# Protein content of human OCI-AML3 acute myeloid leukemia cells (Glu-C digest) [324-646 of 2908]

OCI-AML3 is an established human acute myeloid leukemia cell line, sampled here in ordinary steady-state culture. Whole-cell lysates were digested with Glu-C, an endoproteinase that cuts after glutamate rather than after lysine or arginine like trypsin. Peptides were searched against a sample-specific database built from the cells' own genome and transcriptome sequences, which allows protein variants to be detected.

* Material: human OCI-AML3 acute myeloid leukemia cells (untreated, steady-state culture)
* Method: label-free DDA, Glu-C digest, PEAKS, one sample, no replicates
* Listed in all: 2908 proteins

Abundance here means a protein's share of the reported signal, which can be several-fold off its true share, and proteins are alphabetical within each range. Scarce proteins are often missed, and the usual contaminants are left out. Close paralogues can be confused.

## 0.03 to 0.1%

| Gene name | Protein name |
| --- | --- |
| ABCF1 | ATP-binding cassette sub-family F member 1 |
| ACAT2 | Acetyl-CoA acetyltransferase, cytosolic |
| ACO2 | Aconitate hydratase, mitochondrial |
| ACSL1 | Long-chain-fatty-acid--CoA ligase 1 |
| ADSS2 | Adenylosuccinate synthetase isozyme 2 |
| AIMP1 | Aminoacyl tRNA synthase complex-interacting multifunctional protein 1 |
| AIP | AH receptor-interacting protein |
| AKAP8 | A-kinase anchor protein 8 |
| AP2B1 | AP-2 complex subunit beta |
| APOBR | Apolipoprotein B receptor |
| APRT | Adenine phosphoribosyltransferase |
| ARF3 | ADP-ribosylation factor 3 |
| ARHGAP1 | Rho GTPase-activating protein 1 |
| ARHGAP4 | Rho GTPase-activating protein 4 |
| ARHGEF1 | Rho guanine nucleotide exchange factor 1 |
| ARPC2 | Actin-related protein 2/3 complex subunit 2 |
| ATP5F1D | ATP synthase F(1) complex subunit delta, mitochondrial |
| ATP6V1B2 | V-type proton ATPase subunit B, brain isoform |
| B2M | Beta-2-microglobulin |
| BAZ1B | Tyrosine-protein kinase BAZ1B |
| BCL2L13 | Bcl-2-like protein 13 |
| CACYBP | Calcyclin-binding protein |
| CBS | Cystathionine beta-synthase |
| CBSL | Cystathionine beta-synthase-like protein |
| CBX1 | Chromobox protein homolog 1 |
| CCDC47 | PAT complex subunit CCDC47 |
| CCT3 | T-complex protein 1 subunit gamma |
| CDC5L | Cell division cycle 5-like protein |
| CHMP1A | Charged multivesicular body protein 1a |
| CHMP5 | Charged multivesicular body protein 5 |
| CKAP5 | Cytoskeleton-associated protein 5 |
| CLTB | Clathrin light chain B |
| CMPK1 | UMP-CMP kinase |
| COA6 | Cytochrome c oxidase assembly factor 6 homolog |
| COPG1 | Coatomer subunit gamma-1 |
| COPZ1 | Coatomer subunit zeta-1 |
| CSTB | Cystatin-B |
| CTPS1 | CTP synthase 1 |
| CTSC | Dipeptidyl peptidase 1 |
| CTSD | Cathepsin D |
| CYB5R3 | NADH-cytochrome b5 reductase 3 |
| CYBB | NADPH oxidase 2 |
| CYRIB | CYFIP-related Rac1 interactor B |
| DARS1 | Aspartate--tRNA ligase, cytoplasmic |
| DAZAP1 | DAZ-associated protein 1 |
| DCTN2 | Dynactin subunit 2 |
| DDB1 | DNA damage-binding protein 1 |
| DDX42 | ATP-dependent RNA helicase DDX42 |
| DDX46 | Probable ATP-dependent RNA helicase DDX46 |
| DNPH1 | 5-hydroxymethyl-dUMP N-hydrolase |
| ECHS1 | Enoyl-CoA hydratase, mitochondrial |
| EDC4 | Enhancer of mRNA-decapping protein 4 |
| EDF1 | Endothelial differentiation-related factor 1 |
| EEF1G | Elongation factor 1-gamma |
| EFHD2 | EF-hand domain-containing protein D2 |
| EIF2S1 | Eukaryotic translation initiation factor 2 subunit 1 |
| EIF3E | Eukaryotic translation initiation factor 3 subunit E |
| EIF3F | Eukaryotic translation initiation factor 3 subunit F |
| EIF4B | Eukaryotic translation initiation factor 4B |
| EIF6 | Eukaryotic translation initiation factor 6 |
| ELAVL1 | ELAV-like protein 1 |
| ENO2 | Gamma-enolase |
| EWSR1 | RNA-binding protein EWS |
| FAM136A | Protein FAM136A |
| FARSB | Phenylalanine--tRNA ligase beta subunit |
| FBL | rRNA 2'-O-methyltransferase fibrillarin |
| FKBP1A | Peptidyl-prolyl cis-trans isomerase FKBP1A |
| FKBP3 | Peptidyl-prolyl cis-trans isomerase FKBP3 |
| FLOT2 | Flotillin-2 |
| GALK1 | Galactokinase |
| GCSH | Glycine cleavage system H protein, mitochondrial |
| GDI2 | Rab GDP dissociation inhibitor beta |
| GLRX | Glutaredoxin-1 |
| GMFG | Glia maturation factor gamma |
| GRB2 | Growth factor receptor-bound protein 2 |
| H1-5 | Histone H1.5 |
| HARS1 | Histidine--tRNA ligase, cytoplasmic |
| HCLS1 | Hematopoietic lineage cell-specific protein |
| HNRNPA0 | Heterogeneous nuclear ribonucleoprotein A0 |
| HNRNPAB | Heterogeneous nuclear ribonucleoprotein A/B |
| HNRNPH3 | Heterogeneous nuclear ribonucleoprotein H3 |
| HUWE1 | E3 ubiquitin-protein ligase HUWE1 |
| IARS1 | Isoleucine--tRNA ligase, cytoplasmic |
| IMPDH1 | Inosine-5'-monophosphate dehydrogenase 1 |
| IPO5 | Importin-5 |
| ITGA5 | Integrin alpha-5 |
| ITGAL | Integrin alpha-L |
| LAT2 | Linker for activation of T-cells family member 2 |
| MARS1 | Methionine--tRNA ligase, cytoplasmic |
| MCM5 | DNA replication licensing factor MCM5 |
| MDH1 | Malate dehydrogenase, cytoplasmic |
| ME2 | NAD-dependent malic enzyme, mitochondrial |
| MICAL1 | [F-actin]-monooxygenase MICAL1 |
| MRC2 | C-type mannose receptor 2 |
| MT-CO2 | Cytochrome c oxidase subunit 2 |
| MYDGF | Myeloid-derived growth factor |
| MYL6 | Myosin light polypeptide 6 |
| NAA15 | N-alpha-acetyltransferase 15, NatA auxiliary subunit |
| NAP1L4 | Nucleosome assembly protein 1-like 4 |
| NEK9 | Serine/threonine-protein kinase Nek9 |
| NHP2 | H/ACA ribonucleoprotein complex subunit 2 |
| NIPSNAP1 | Protein NipSnap homolog 1 |
| NIT2 | Omega-amidase NIT2 |
| NME1 | Nucleoside diphosphate kinase A |
| NONO | Non-POU domain-containing octamer-binding protein |
| NOP2 | 28S rRNA (cytosine(4447)-C(5))-methyltransferase |
| NOP56 | Nucleolar protein 56 |
| NUFIP2 | FMR1-interacting protein NUFIP2 |
| OTUB1 | Ubiquitin thioesterase OTUB1 |
| PAICS | Bifunctional phosphoribosylaminoimidazole carboxylase/phosphoribosylaminoimidazole succinocarboxamide synthetase |
| PCK2 | Phosphoenolpyruvate carboxykinase [GTP], mitochondrial |
| PDCD5 | Programmed cell death protein 5 |
| PDS5A | Sister chromatid cohesion protein PDS5 homolog A |
| PFAS | Phosphoribosylformylglycinamidine synthase |
| PFDN5 | Prefoldin subunit 5 |
| PFDN6 | Prefoldin subunit 6 |
| PGD | 6-phosphogluconate dehydrogenase, decarboxylating |
| PGLS | 6-phosphogluconolactonase |
| PHB2 | Prohibitin-2 |
| PLPBP | Pyridoxal phosphate homeostasis protein |
| PNN | Pinin |
| POLE3 | DNA polymerase epsilon subunit 3 |
| PPP2R1A | Serine/threonine-protein phosphatase 2A 65 kDa regulatory subunit A alpha isoform |
| PRDX2 | Peroxiredoxin-2 |
| PRKCD | Protein kinase C delta type |
| PRPF8 | Pre-mRNA-processing-splicing factor 8 |
| PSMA2 | Proteasome subunit alpha type-2 |
| PSMB7 | Proteasome subunit beta type-7 |
| PSMC2 | 26S proteasome regulatory subunit 7 |
| PSMC6 | 26S proteasome regulatory subunit 10B |
| PSMD11 | 26S proteasome non-ATPase regulatory subunit 11 |
| PSME3 | Proteasome activator complex subunit 3 |
| PSPC1 | Paraspeckle component 1 |
| PTK2B | Protein-tyrosine kinase 2-beta |
| PTMA | Prothymosin alpha |
| PYM1 | Partner of Y14 and mago |
| RAB14 | Ras-related protein Rab-14 |
| RAB7A | Ras-related protein Rab-7a |
| RAC1 | Ras-related C3 botulinum toxin substrate 1 |
| RANBP2 | E3 SUMO-protein ligase RanBP2 |
| RANGAP1 | Ran GTPase-activating protein 1 |
| RB1CC1 | RB1-inducible coiled-coil protein 1 |
| RBM3 | RNA-binding protein 3 |
| RBM8A | RNA-binding protein 8A |
| RCC2 | Protein RCC2 |
| RCOR1 | REST corepressor 1 |
| RCSD1 | CapZ-interacting protein |
| ROCK2 | Rho-associated protein kinase 2 |
| RPL10 | Large ribosomal subunit protein uL16 |
| RPL19 | Large ribosomal subunit protein eL19 |
| RPL36 | Large ribosomal subunit protein eL36 |
| RPL38 | Large ribosomal subunit protein eL38 |
| RPL7 | Large ribosomal subunit protein uL30 |
| RPL8 | Large ribosomal subunit protein uL2 |
| RPL9 | Large ribosomal subunit protein uL6 |
| RPLP2 | Large ribosomal subunit protein P2 |
| RPS10 | Small ribosomal subunit protein eS10 |
| RPS26 | Small ribosomal subunit protein eS26 |
| RPS6 | Small ribosomal subunit protein eS6 |
| RPSA | Small ribosomal subunit protein uS2 |
| S100A11 | Protein S100-A11 |
| S100A6 | Protein S100-A6 |
| SAR1A | Small COPII coat GTPase SAR1A |
| SATB1 | DNA-binding protein SATB1 |
| SDHB | Succinate dehydrogenase [ubiquinone] iron-sulfur subunit, mitochondrial |
| SERPINB1 | Leukocyte elastase inhibitor |
| SF3A2 | Splicing factor 3A subunit 2 |
| SF3B1 | Splicing factor 3B subunit 1 |
| SF3B3 | Splicing factor 3B subunit 3 |
| SH3BGRL | Adapter SH3BGRL |
| SKP1 | S-phase kinase-associated protein 1 |
| SLC1A4 | Neutral amino acid transporter A |
| SLC1A5 | Neutral amino acid transporter B(0) |
| SMARCA5 | SWI/SNF-related matrix-associated actin-dependent regulator of chromatin subfamily A member 5 |
| SMARCC1 | SWI/SNF complex subunit SMARCC1 |
| SMC1A | Structural maintenance of chromosomes protein 1A |
| SNRNP200 | U5 small nuclear ribonucleoprotein 200 kDa helicase |
| SNX2 | Sorting nexin-2 |
| SPART | Spartin |
| SRSF9 | Serine/arginine-rich splicing factor 9 |
| SSR2 | Translocon-associated protein subunit beta |
| STAT1 | Signal transducer and activator of transcription 1-alpha/beta |
| STOML2 | Stomatin-like protein 2, mitochondrial |
| SUCLG1 | Succinate--CoA ligase [ADP/GDP-forming] subunit alpha, mitochondrial |
| SUN2 | SUN domain-containing protein 2 |
| TECR | Very-long-chain enoyl-CoA reductase |
| TFAM | Transcription factor A, mitochondrial |
| TIMMDC1 | Complex I assembly factor TIMMDC1, mitochondrial |
| TOMM70 | Mitochondrial import receptor subunit TOM70 |
| TOP2B | DNA topoisomerase 2-beta |
| TPT1 | Translationally-controlled tumor protein |
| TTC1 | Tetratricopeptide repeat protein 1 |
| U2AF1 | Splicing factor U2AF 35 kDa subunit |
| UBA2 | SUMO-activating enzyme subunit 2 |
| UQCRH | Cytochrome b-c1 complex subunit 6, mitochondrial |
| USO1 | General vesicular transport factor p115 |
| USP10 | Ubiquitin carboxyl-terminal hydrolase 10 |
| VARS1 | Valine--tRNA ligase |
| VASP | Vasodilator-stimulated phosphoprotein |
| VCL | Vinculin |
| WARS1 | Tryptophan--tRNA ligase, cytoplasmic |
| ZC3H15 | Zinc finger CCCH domain-containing protein 15 |
| ZNF638 | Zinc finger protein 638 |

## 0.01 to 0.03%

| Gene name | Protein |
| --- | --- |
| ACOX1 | Peroxisomal acyl-coenzyme A oxidase 1 |
| ADRM1 | Proteasomal ubiquitin receptor ADRM1 |
| AFG3L2 | Mitochondrial inner membrane m-AAA protease component AFG3L2 |
| ALDH1B1 | Aldehyde dehydrogenase X, mitochondrial |
| APEH | Acylamino-acid-releasing enzyme |
| ARFGAP2 | ADP-ribosylation factor GTPase-activating protein 2 |
| ARL6IP5 | PRA1 family protein 3 |
| ATP2A2 | Sarcoplasmic/endoplasmic reticulum calcium ATPase 2 |
| ATP5PO | ATP synthase peripheral stalk subunit OSCP, mitochondrial |
| BYSL | Bystin |
| CAPZA1 | F-actin-capping protein subunit alpha-1 |
| CAPZA2 | F-actin-capping protein subunit alpha-2 |
| CBX3 | Chromobox protein homolog 3 |
| CEBPA | CCAAT/enhancer-binding protein alpha |
| CERS2 | Ceramide synthase 2 |
| CIAPIN1 | Anamorsin |
| COPE | Coatomer subunit epsilon |
| COPG2 | Coatomer subunit gamma-2 |
| COX17 | Cytochrome c oxidase copper chaperone |
| CSK | Tyrosine-protein kinase CSK |
| CZIB | CXXC motif containing zinc binding protein |
| DDX6 | Probable ATP-dependent RNA helicase DDX6 |
| DLST | Dihydrolipoyllysine-residue succinyltransferase component of 2-oxoglutarate dehydrogenase complex, mitochondrial |
| DNAJA1 | DnaJ homolog subfamily A member 1 |
| DNAJB1 | DnaJ homolog subfamily B member 1 |
| DNAJB11 | DnaJ homolog subfamily B member 11 |
| DPY30 | Protein dpy-30 homolog |
| EBNA1BP2 | Probable rRNA-processing protein EBP2 |
| EEF1A2 | Elongation factor 1-alpha 2 |
| EIF1 | Eukaryotic translation initiation factor 1 |
| EIF3I | Eukaryotic translation initiation factor 3 subunit I |
| EIF4A3 | Eukaryotic initiation factor 4A-III |
| EIF5 | Eukaryotic translation initiation factor 5 |
| ELOC | Elongin-C |
| EPB41L2 | Band 4.1-like protein 2 |
| ERP44 | Endoplasmic reticulum resident protein 44 |
| FIS1 | Mitochondrial fission 1 protein |
| FLOT1 | Flotillin-1 |
| GRK2 | Beta-adrenergic receptor kinase 1 |
| GSTK1 | Glutathione S-transferase kappa 1 |
| H2BC26 | Histone H2B type 3-B |
| HMGB2 | High mobility group protein B2 |
| ITPA | Inosine triphosphate pyrophosphatase |
| LUC7L3 | Luc7-like protein 3 |
| MANF | Mesencephalic astrocyte-derived neurotrophic factor |
| MAPRE1 | Microtubule-associated protein RP/EB family member 1 |
| MATR3 | Matrin-3 |
| MCFD2 | Multiple coagulation factor deficiency protein 2 |
| MEF2D | Myocyte-specific enhancer factor 2D |
| METAP1 | Methionine aminopeptidase 1 |
| MRPL11 | Large ribosomal subunit protein uL11m |
| MTA2 | Metastasis-associated protein MTA2 |
| MX2 | Interferon-induced GTP-binding protein Mx2 |
| MYBBP1A | Myb-binding protein 1A |
| MYBPH | Myosin-binding protein H |
| NDUFA2 | NADH dehydrogenase [ubiquinone] 1 alpha subcomplex subunit 2 |
| NDUFV2 | NADH dehydrogenase [ubiquinone] flavoprotein 2, mitochondrial |
| NUCB2 | Nucleobindin-2 |
| NUDCD1 | NudC domain-containing protein 1 |
| NUP210 | Nuclear pore membrane glycoprotein 210 |
| NUP93 | Nuclear pore complex protein Nup93 |
| PA2G4 | Proliferation-associated protein 2G4 |
| PABPN1 | Polyadenylate-binding protein 2 |
| PDAP1 | 28 kDa heat- and acid-stable phosphoprotein |
| PDHA1 | Pyruvate dehydrogenase E1 component subunit alpha, somatic form, mitochondrial |
| PDHB | Pyruvate dehydrogenase E1 component subunit beta, mitochondrial |
| PLEK | Pleckstrin |
| POLR1D | DNA-directed RNA polymerases I and III subunit RPAC2 |
| PPP1CA | Serine/threonine-protein phosphatase PP1-alpha catalytic subunit |
| PPP1R9B | Neurabin-2 |
| PPP3CA | Protein phosphatase 3 catalytic subunit alpha |
| PRKAR1A | cAMP-dependent protein kinase type I-alpha regulatory subunit |
| PSAP | Prosaposin |
| PSMA3 | Proteasome subunit alpha type-3 |
| PSMB6 | Proteasome subunit beta type-6 |
| PSMD3 | 26S proteasome non-ATPase regulatory subunit 3 |
| PYGL | Glycogen phosphorylase, liver form |
| RAB1A | Ras-related protein Rab-1A |
| RAD21 | Double-strand-break repair protein rad21 homolog |
| RBM28 | RNA-binding protein 28 |
| REEP5 | Receptor expression-enhancing protein 5 |
| RHOG | Rho-related GTP-binding protein RhoG |
| RPL13A | Large ribosomal subunit protein uL13 |
| RPL35A | Large ribosomal subunit protein eL33 |
| RPL5 | Large ribosomal subunit protein uL18 |
| RPS8 | Small ribosomal subunit protein eS8 |
| RTRAF | RNA transcription, translation and transport factor protein |
| SBDS | Ribosome maturation protein SBDS |
| SCO1 | Protein SCO1 homolog, mitochondrial |
| SERPINH1 | Serpin H1 |
| SF3A3 | Splicing factor 3A subunit 3 |
| SF3B4 | Splicing factor 3B subunit 4 |
| SH3KBP1 | SH3 domain-containing kinase-binding protein 1 |
| SLC16A3 | Monocarboxylate transporter 4 |
| SLIRP | SRA stem-loop-interacting RNA-binding protein, mitochondrial |
| SLTM | SAFB-like transcription modulator |
| SNAP23 | Synaptosomal-associated protein 23 |
| SNRNP70 | U1 small nuclear ribonucleoprotein 70 kDa |
| SREK1 | Splicing regulatory glutamine/lysine-rich protein 1 |
| SRGN | Serglycin |
| SRP68 | Signal recognition particle subunit SRP68 |
| STRAP | Serine-threonine kinase receptor-associated protein |
| TMED10 | Transmembrane emp24 domain-containing protein 10 |
| TMPO | Lamina-associated polypeptide 2, isoform alpha |
| TOP1 | DNA topoisomerase 1 |
| TPP2 | Tripeptidyl-peptidase 2 |
| TRIM22 | E3 ubiquitin-protein ligase TRIM22 |
| TRIM25 | E3 ubiquitin/ISG15 ligase TRIM25 |
| TRNT1 | CCA tRNA nucleotidyltransferase 1, mitochondrial |
| TTLL12 | Tubulin--tyrosine ligase-like protein 12 |
| UBE2I | SUMO-conjugating enzyme UBC9 |
| UBE2M | NEDD8-conjugating enzyme Ubc12 |
| UGP2 | UTP--glucose-1-phosphate uridylyltransferase |
| UPF1 | Regulator of nonsense transcripts 1 |
| UQCRC1 | Cytochrome b-c1 complex subunit 1, mitochondrial |
| WBP11 | WW domain-binding protein 11 |
| WDFY1 | WD repeat and FYVE domain-containing protein 1 |
| ZFR | Zinc finger RNA-binding protein |
| ZNF207 | BUB3-interacting and GLEBS motif-containing protein ZNF207 |
| ZNF326 | DBIRD complex subunit ZNF326 |